== ptc-3 – Protein patched homolog 3 in Caenorhabditis elegans ==

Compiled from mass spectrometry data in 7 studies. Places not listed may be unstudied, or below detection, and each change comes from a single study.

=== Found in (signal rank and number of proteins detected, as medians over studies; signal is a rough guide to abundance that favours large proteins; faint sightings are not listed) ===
  young adult  #1700 of 5200 (2 studies, 1200 to 2100)
  L4 larva  #2500 of 6000 (1 study)
  whole body  #2800 of 5200 (2 studies, 2000 to 3600)
  larva  #2300 of 3300 (1 study)

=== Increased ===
  whole daf-2(e1370) mutant Caenorhabditis elegans larvae | L3 larvae (exiting dauer) vs dauer larvae | quantified only in L3 larva (n=3)
  whole Caenorhabditis elegans worms | ufd-3 mutant vs wild type | 1.8-fold (n=3)
  whole adult Caenorhabditis elegans worms fed E. coli HT115 | tif-1A RNAi vs control RNAi at adult day 12 | quantified only in tif-1A day 12 (n=5)

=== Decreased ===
  whole adult Caenorhabditis elegans worms fed E. coli HT115 | adult day 12 vs adult day 2, both control RNAi | quantified only in control day 2 (n=5)
  1-day-old adult Caenorhabditis elegans wild-type worms | cisplatin (300 ug/ml, 6 h) vs untreated | 1.3-fold (n=4)
  1-day-old adult Caenorhabditis elegans sek-1 mutant worms | cisplatin (300 ug/ml, 6 h) vs untreated, in sek-1 mutants | 1.4-fold (n=4)